== Mus musculus Rac1, Ras-related C3 botulinum toxin substrate 1 (entries 1 to 187 of 374) ==

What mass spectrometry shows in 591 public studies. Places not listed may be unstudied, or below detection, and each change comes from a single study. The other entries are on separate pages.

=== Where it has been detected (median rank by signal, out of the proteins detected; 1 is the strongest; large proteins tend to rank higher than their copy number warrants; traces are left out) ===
• gonadal white adipocytes  rank 77 of 7600 (1 study)
• microglia  rank 74 of 6000 (9 studies, middle half 55 to 170)
• cultured microglia  rank 83 of 7000 (1 study)
• thoracic aorta  rank 89 of 7900 (1 study)
• hippocampal neurons  rank 90 of 7300 (2 studies, 90 to 91)
• leukemia stem cells  rank 110 of 6100 (2 studies, 90 to 140)
• spinal cord macrophages  rank 140 of 8400 (1 study)
• IMG microglial cells  rank 160 of 7700 (2 studies, 87 to 230)
• cortical thymic epithelial cells  rank 110 of 2900 (1 study)
• kidney glomerulus  rank 200 of 8800 (1 study)
• cultured hippocampal neurons  rank 140 of 4400 (1 study)
• MEF cells  rank 150 of 5100 (1 study)
• bone marrow inflammatory monocytes  rank 180 of 6700 (1 study)
• brainstem  rank 160 of 5000 (2 studies, 150 to 170)
• cytotoxic T cells  rank 180 of 6800 (3 studies, 180 to 220)
• mast cells  rank 180 of 6600 (1 study)
• hepatoma cells  rank 210 of 8600 (1 study)
• preosteoclasts  rank 170 of 5600 (1 study)
• GT1-7 cells  rank 140 of 3700 (1 study)
• stomach  rank 220 of 7700 (3 studies, 190 to 1100)
• C2C12 cells  rank 220 of 7200 (1 study)
• pancreatic cancer organoids  rank 180 of 5100 (1 study)
• nucleus pulposus  rank 170 of 4300 (1 study)
• activated B cells  rank 230 of 7800 (2 studies, 160 to 300)
• small cell lung cancer cells  rank 200 of 5700 (1 study)
• aortic root  rank 130 of 2400 (1 study)
• saliva  rank 140 of 2700 (1 study)
• tenocytes  rank 220 of 6200 (1 study)
• lung  rank 210 of 5800 (17 studies, middle half 110 to 540)
• glomeruli  rank 280 of 9700 (1 study)
• lung adenocarcinoma cells  rank 210 of 5500 (1 study)
• colon (Mus musculus with Citrobacter rodentium)  rank 200 of 4700 (1 study)
• hematopoietic progenitor cells  rank 240 of 6600 (1 study)
• cerebellum  rank 230 of 5700 (8 studies, middle half 160 to 310)
• frontal cortex  rank 200 of 4200 (3 studies, 200 to 520)
• γδT17 cells  rank 240 of 6100 (1 study)
• corpus callosum  rank 220 of 5100 (2 studies, 170 to 270)
• spleen  rank 260 of 7000 (10 studies, middle half 190 to 510)
• blood myeloid cells  rank 240 of 6000 (1 study)
• thymus  rank 280 of 7800 (3 studies, 56 to 940)
• hippocampal graft (Homo sapiens with Mus musculus)  rank 280 of 7600 (1 study)
• BV-2 cells  rank 260 of 6200 (3 studies, 190 to 1600)
• adipose tissue  rank 270 of 6500 (1 study)
• Neuro-2a cells  rank 240 of 5200 (2 studies, 230 to 250)
• hippocampus  rank 220 of 4200 (38 studies, middle half 160 to 340)
• cerebral cortex  rank 280 of 6600 (9 studies, middle half 200 to 420)
• primary neurons  rank 330 of 9200 (1 study)
• epididymal white adipose tissue  rank 280 of 6700 (2 studies, 81 to 490)
• embryonic fibroblasts  rank 270 of 5900 (16 studies, middle half 200 to 450)
• bone marrow-derived macrophages  rank 290 of 6100 (9 studies, middle half 260 to 730)
• prostate  rank 210 of 3100 (2 studies, 180 to 240)
• nucleus accumbens  rank 230 of 3400 (2 studies, 170 to 280)
• superior mesenteric artery  rank 200 of 2400 (1 study)
• skin  rank 210 of 2700 (3 studies, 200 to 480)
• Y1 cells  rank 240 of 3400 (1 study)
• AML12 cells  rank 260 of 4100 (1 study)
• Pfa1 embryonic fibroblasts  rank 180 of 1900 (1 study)
• astrocytes  rank 340 of 6800 (2 studies, 300 to 390)
• brain endothelial cells  rank 270 of 4300 (5 studies, 120 to 380)
• striatum  rank 310 of 5400 (8 studies, middle half 200 to 410)
• glomerulus  rank 330 of 6100 (5 studies, 140 to 1400)
• E0771 cells  rank 340 of 6000 (1 study)
• RAW264.7 cells  rank 320 of 5300 (3 studies, 180 to 700)
• pancreatic cancer cells  rank 370 of 7100 (1 study)
• forebrain  rank 190 of 1800 (1 study)
• sciatic nerve  rank 300 of 4500 (3 studies, 170 to 980)
• intestinal epithelial cells  rank 390 of 7300 (1 study)
• ventral tegmental area  rank 190 of 1700 (1 study)
• Hepa 1-6 cells  rank 360 of 6100 (2 studies, 280 to 440)
• MII oocytes  rank 330 of 5200 (2 studies, 310 to 360)
• forebrain excitatory neurons  rank 320 of 4700 (1 study)
• macrophages  rank 340 of 5500 (2 studies, 76 to 610)
• circle of Willis  rank 300 of 4000 (1 study)
• muscle stem cells  rank 360 of 5900 (2 studies, 290 to 430)
• spinal cord  rank 270 of 3300 (5 studies, 93 to 320)
• CD4+ T cells  rank 410 of 7400 (3 studies, 150 to 590)
• cortico-hippocampal neurons  rank 300 of 3800 (1 study)
• bone marrow-derived dendritic cells (Mus musculus with Murine coronavirus)  rank 240 of 2600 (1 study)
• hypothalamus  rank 330 of 4600 (8 studies, middle half 230 to 1000)
• medial prefrontal cortex  rank 240 of 2400 (1 study)
• right ventricle  rank 340 of 4600 (3 studies, 300 to 800)
• late 2-cell embryo  rank 360 of 5200 (2 studies, 260 to 460)
• J774A.1 cells  rank 390 of 5900 (1 study)
• NIH-3T3 cells  rank 390 of 5700 (5 studies, 200 to 640)
• late 1-cell embryo  rank 380 of 5200 (2 studies, 280 to 480)
• aorta  rank 280 of 2800 (6 studies, 200 to 1300)
• alveolar macrophages  rank 340 of 4000 (1 study)
• subcutaneous white adipose tissue  rank 420 of 6100 (3 studies, 220 to 1100)
• brain  rank 360 of 4400 (37 studies, middle half 240 to 520)
• bone marrow-derived dendritic cells  rank 270 of 2600 (1 study)
• olfactory bulb  rank 330 of 3600 (3 studies, 240 to 600)
• left ventricle  rank 380 of 4700 (4 studies, 310 to 880)
• pluripotent stem cells  rank 470 of 7000 (1 study)
• subcutaneous adipose tissue  rank 450 of 6200 (2 studies, 280 to 620)
• primary myoblasts  rank 450 of 6000 (1 study)
• neuroblastoma tumor  rank 540 of 8200 (2 studies, 330 to 750)
• immortalized bone marrow-derived macrophages  rank 400 of 4400 (3 studies, 190 to 800)
• mIMCD3 cells  rank 450 of 5500 (1 study)
• gastric epithelial cells  rank 400 of 4400 (1 study)
• T-cell blasts  rank 400 of 4100 (1 study)
• dentate gyrus  rank 380 of 3800 (2 studies, 190 to 560)
• cancer-associated fibroblasts  rank 460 of 5500 (1 study)
• kidney tubules  rank 480 of 6100 (2 studies, 450 to 510)
• bone marrow  rank 430 of 4400 (4 studies, 280 to 690)
• CD8+ T cells  rank 530 of 6500 (9 studies, middle half 220 to 590)
• pulmonary artery smooth muscle cells  rank 320 of 2200 (1 study)
• intestine  rank 530 of 6000 (4 studies, 320 to 1000)
• BMA3.1A7 cells  rank 510 of 5500 (1 study)
• lens  rank 380 of 3100 (2 studies, 340 to 430)
• MutuDC cells  rank 560 of 6400 (1 study)
• oocytes  rank 320 of 2000 (5 studies, 200 to 1100)
• posterior presomitic mesoderm  rank 600 of 7400 (1 study)
• somites  rank 620 of 7500 (1 study)
• neural progenitor cells  rank 460 of 4000 (2 studies, 230 to 690)
• B16-F10 cells  rank 640 of 7400 (1 study)
• lineage-negative bone marrow cells  rank 470 of 4000 (1 study)
• anterior presomitic mesoderm  rank 640 of 7500 (1 study)
• colon  rank 640 of 7500 (5 studies, 87 to 1900)
• visceral adipose tissue  rank 590 of 6300 (2 studies, 240 to 950)
• pancreatic islets  rank 530 of 5100 (4 studies, 360 to 1400)
• bone marrow myeloid cells  rank 130 of 300 (1 study)
• C2C12 myotubes  rank 560 of 5400 (2 studies, 440 to 680)
• blastocyst  rank 510 of 4400 (3 studies, 320 to 1200)
• retina  rank 520 of 4500 (9 studies, middle half 360 to 770)
• TtT/GF cells  rank 350 of 2000 (1 study)
• CLU177 cells  rank 510 of 4100 (1 study)
• back skin  rank 500 of 3600 (1 study)
• lens fiber cells  rank 400 of 2300 (1 study)
• blood basophils  rank 510 of 3700 (1 study)
• T cells  rank 560 of 4500 (2 studies, 210 to 920)
• cortex  rank 340 of 1600 (3 studies, 160 to 710)
• Th2 cells  rank 740 of 7100 (1 study)
• Paneth cells (Mus musculus with Salmonella enterica)  rank 590 of 4600 (1 study)
• ovary  rank 740 of 6900 (2 studies, 720 to 750)
• embryonic stem cells  rank 670 of 5300 (12 studies, middle half 340 to 1000)
• Paneth cells  rank 620 of 4600 (1 study)
• forepaw  rank 550 of 3500 (1 study)
• gastrocnemius muscle  rank 520 of 3100 (6 studies, 280 to 1600)
• kidney  rank 690 of 5200 (19 studies, middle half 440 to 870)
• dorsal root ganglion  rank 800 of 6600 (2 studies, 340 to 1300)
• tendon  rank 540 of 3000 (2 studies, 460 to 630)
• small intestine epithelium  rank 650 of 4200 (2 studies, 600 to 710)
• bronchoalveolar lavage fluid  rank 440 of 1900 (2 studies, 340 to 530)
• PMJ2-R cells  rank 200 of 370 (1 study)
• natural killer cells  rank 720 of 4600 (1 study)
• neocortex  rank 760 of 5100 (1 study)
• tibialis anterior muscle  rank 470 of 2000 (3 studies, 390 to 480)
• reticulocytes  rank 480 of 2000 (1 study)
• testis  rank 830 of 5900 (7 studies, 200 to 2400)
• KP-1 cells  rank 650 of 3600 (1 study)
• submandibular gland  rank 670 of 3900 (1 study)
• fibroblasts  rank 970 of 7900 (1 study)
• Purkinje cells  rank 560 of 2600 (1 study)
• MIN6 cells  rank 1000 of 8300 (1 study)
• forearm bone  rank 890 of 6400 (1 study)
• thalamus  rank 1100 of 8800 (1 study)
• sublingual gland  rank 700 of 3900 (1 study)
• tear fluid  rank 410 of 1300 (2 studies, 180 to 640)
• soleus muscle  rank 660 of 3300 (4 studies, 590 to 990)
• skeletal muscle  rank 660 of 3200 (14 studies, middle half 450 to 950)
• blood plasma  rank 510 of 1900 (2 studies, 430 to 580)
• ascites  rank 450 of 1500 (2 studies, 420 to 480)
• jejunum  rank 810 of 4500 (4 studies, 470 to 1100)
• alveolar type 2 cells  rank 740 of 3700 (1 study)
• monocytic MDSCs  rank 520 of 1900 (1 study)
• cortical neurons  rank 810 of 4400 (4 studies, 200 to 3100)
• muscle-tendon junction  rank 720 of 3400 (1 study)
• periodontal ligament  rank 280 of 500 (1 study)
• flexor digitorum brevis muscle  rank 510 of 1700 (1 study)
• KPK cells  rank 760 of 3700 (1 study)
• femur  rank 780 of 3700 (2 studies, 380 to 1200)
• hippocampal CA pyramidal cell layer  rank 800 of 3800 (1 study)
• pelvis  rank 1000 of 6100 (1 study)
• CGR8 cells  rank 1000 of 6000 (1 study)
• morula  rank 870 of 4300 (2 studies, 330 to 1400)
• liver  rank 950 of 5100 (64 studies, middle half 730 to 1400)
• calvaria  rank 900 of 4600 (1 study)
• cerebrospinal fluid  rank 600 of 1900 (3 studies, 460 to 760)
• spermatogonia  rank 1200 of 7300 (1 study)
• heart  rank 900 of 4200 (21 studies, middle half 480 to 1200)
• Th17 cells  rank 950 of 4600 (2 studies, 880 to 1000)
• small intestine  rank 1100 of 6000 (2 studies, 190 to 2100)
• colon epithelial cells  rank 1100 of 5800 (4 studies, 550 to 2600)
• full-grown oocytes  rank 900 of 3800 (2 studies, 680 to 1100)
• cardiac outflow tract  rank 1200 of 6200 (1 study)
• muscle  rank 680 of 2200 (2 studies, 420 to 950)
• pancreas  rank 1200 of 7000 (3 studies, 630 to 1300)